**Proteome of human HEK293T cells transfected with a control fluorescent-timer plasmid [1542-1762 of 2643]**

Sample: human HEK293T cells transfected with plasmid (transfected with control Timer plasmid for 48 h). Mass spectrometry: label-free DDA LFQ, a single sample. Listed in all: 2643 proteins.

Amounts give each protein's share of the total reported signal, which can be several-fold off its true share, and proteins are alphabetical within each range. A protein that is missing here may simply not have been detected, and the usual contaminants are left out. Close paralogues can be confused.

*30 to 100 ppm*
* AAMP [Q13685]
* ACADSB [P45954]
* ACYP1 [P07311]
* AK6 [Q9Y3D8]
* AKAP9 [Q99996]
* ALDH16A1 [Q8IZ83]
* ALDH1L2 [Q3SY69]
* ALDH6A1 [Q02252]
* AMPD2 [Q01433]
* ANKHD1 [Q8IWZ3]
* AP2M1 [Q96CW1]
* APPL1 [Q9UKG1]
* ARG2 [P78540]
* ARPC5L [Q9BPX5]
* ATG4B [Q9Y4P1]
* ATL3 [Q6DD88]
* BANF1 [O75531]
* BCAT2 [O15382]
* BOD1 [Q96IK1]
* BRAT1 [Q6PJG6]
* BROX [Q5VW32]
* BUB1B [O60566]
* BZW2 [Q9Y6E2]
* C9orf78 [Q9NZ63]
* CALD1 [Q05682]
* CASP3 [P42574]
* CBX5 [P45973]
* CD81 [P60033]
* CDC123 [O75794]
* CHAC2 [Q8WUX2]
* CHMP1A [Q9HD42]
* CKAP5 [Q14008]
* CKS1B [P61024]
* CLTB [P09497]
* CNN2 [Q99439]
* CNOT9 [Q92600]
* CPSF7 [Q8N684]
* CPT2 [P23786]
* CPVL [Q9H3G5]
* CRYZL1 [O95825]
* CSRP2 [Q16527]
* CSTF3 [Q12996]
* CTPS2 [Q9NRF8]
* CWC27 [Q6UX04]
* CWF19L1 [Q69YN2]
* CYP51A1 [Q16850]
* DCAF7 [P61962]
* DCPS [Q96C86]
* DDX20 [Q9UHI6]
* DDX39A [O00148]
* DHX36 [Q9H2U1]
* DIMT1 [Q9UNQ2]
* DLST [P36957]
* DOCK7 [Q96N67]
* DPH5 [Q9H2P9]
* DSTN [P60981]
* DTD1 [Q8TEA8]
* ECI2 [O75521]
* EIF4G3 [O43432]
* EXOC4 [Q96A65]
* EXOSC7 [Q15024]
* FBXO22 [Q8NEZ5]
* FHL1 [Q13642]
* FHOD1 [Q9Y613]
* FXN [Q16595]
* GCC2 [Q8IWJ2]
* GET4 [Q7L5D6]
* GGH [Q92820]
* GINS1 [Q14691]
* GNPNAT1 [Q96EK6]
* GNS [P15586]
* GOLIM4 [O00461]
* GSTZ1 [O43708]
* GTPBP4 [Q9BZE4]
* GYS1 [P13807]
* HEXIM1 [O94992]
* HLA-C [P10321]
* HMGN5 [P82970]
* HSPA14 [Q0VDF9]
* IDH3G [P51553]
* IGF2BP2 [Q9Y6M1]
* IMPA1 [P29218]
* IST1 [P53990]
* IVD [P26440]
* KDM1A [O60341]
* KIF1A [Q12756]
* KTN1 [Q86UP2]
* LAMTOR5 [O43504]
* LANCL1 [O43813]
* LIMD1 [Q9UGP4]
* LRPAP1 [P30533]
* LSM12 [Q3MHD2]
* LSS [P48449]
* LYRM7 [Q5U5X0]
* M6PR [P20645]
* MID1 [O15344]
* MOGS [Q13724]
* MYBBP1A [Q9BQG0]
* MYDGF [Q969H8]
* NCDN [Q9UBB6]
* NCKIPSD [Q9NZQ3]
* NDUFAF2 [Q8N183]
* NMD3 [Q96D46]
* NOP58 [Q9Y2X3]
* NPM3 [O75607]
* NRBP1 [Q9UHY1]
* NT5DC2 [Q9H857]
* NUBP2 [Q9Y5Y2]
* NUDCD1 [Q96RS6]
* NUDCD2 [Q8WVJ2]
* NUDCD3 [Q8IVD9]
* NUDT15 [Q9NV35]
* NUFIP2 [Q7Z417]
* NUP133 [Q8WUM0]
* NXN [Q6DKJ4]
* OSTF1 [Q92882]
* PAK1 [Q13153]
* PALS2 [Q9NZW5]
* PAPSS2 [O95340]
* PDXP [Q96GD0]
* PLOD1 [Q02809]
* PLOD3 [O60568]
* PMVK [Q15126]
* POLA1 [P09884]
* POLDIP2 [Q9Y2S7]
* POLE3 [Q9NRF9]
* POLE4 [Q9NR33]
* POLR2E [P19388]
* POLR3C [Q9BUI4]
* PPIL3 [Q9H2H8]
* PPP1R14B [Q96C90]
* PPP2R1B [P30154]
* PPP4C [P60510]
* PPP4R3A [Q6IN85]
* PRIM2 [P49643]
* PRKAA2 [P54646]
* PRKAR1A [P10644]
* PRPF4 [O43172]
* PRRC1 [Q96M27]
* PRRC2A [P48634]
* PSME4 [Q14997]
* PSMF1 [Q92530]
* PSPC1 [Q8WXF1]
* QPRT [Q15274]
* RAB9A [P51151]
* RABGAP1 [Q9Y3P9]
* RBM12B [Q8IXT5]
* RDH11 [Q8TC12]
* RELA [Q04206]
* REPS1 [Q96D71]
* RFC5 [P40937]
* RHEB [Q15382]
* RIMOC1 [A6NDU8]
* ROCK1 [Q13464]
* RPS6KA3 [P51812]
* RSU1 [Q15404]
* S100A13 [Q99584]
* SAAL1 [Q96ER3]
* SACM1L [Q9NTJ5]
* SAFB2 [Q14151]
* SAR1B [Q9Y6B6]
* SARS2 [Q9NP81]
* SCYL1 [Q96KG9]
* SEC24B [O95487]
* SEC61B [P60468]
* SEPTIN11 [Q9NVA2]
* SF3B4 [Q15427]
* SHPK [Q9UHJ6]
* SLC4A7 [Q9Y6M7]
* SMAP1 [Q8IYB5]
* SNAP29 [O95721]
* SNU13 [P55769]
* SNX27 [Q96L92]
* SON [P18583]
* SPDL1 [Q96EA4]
* SPTLC1 [O15269]
* SRA1 [Q9HD15]
* STAT3 [P40763]
* STK4 [Q13043]
* SUMF2 [Q8NBJ7]
* SUPT4H1 [P63272]
* SUPT6H [Q7KZ85]
* SZRD1 [Q7Z422]
* TAB1 [Q15750]
* TBC1D13 [Q9NVG8]
* TFIP11 [Q9UBB9]
* THOC3 [Q96J01]
* THUMPD3 [Q9BV44]
* TIGAR [Q9NQ88]
* TLE3 [Q04726]
* TM9SF3 [Q9HD45]
* TMED2 [Q15363]
* TMF1 [P82094]
* TMOD3 [Q9NYL9]
* TMPO [P42167]
* TNPO2 [O14787]
* TP53BP1 [Q12888]
* TP53RK [Q96S44]
* TPM1 [P09493]
* TRIP10 [Q15642]
* TRMT1 [Q9NXH9]
* TRUB1 [Q8WWH5]
* U2AF1 [Q01081]
* UBE2Z [Q9H832]
* UBE3C [Q15386]
* UBE4A [Q14139]
* UBR5 [O95071]
* UPF3B [Q9BZI7]
* UQCRC1 [P31930]
* VPS25 [Q9BRG1]
* VPS28 [Q9UK41]
* VPS33B [Q9H267]
* WDR18 [Q9BV38]
* WNK1 [Q9H4A3]
* WTAP [Q15007]
* YAP1 [P46937]
* YARS2 [Q9Y2Z4]
* YLPM1 [P49750]
* ZC3H15 [Q8WU90]
* ZNF326 [Q5BKZ1]
* ZNRD2 [O60232]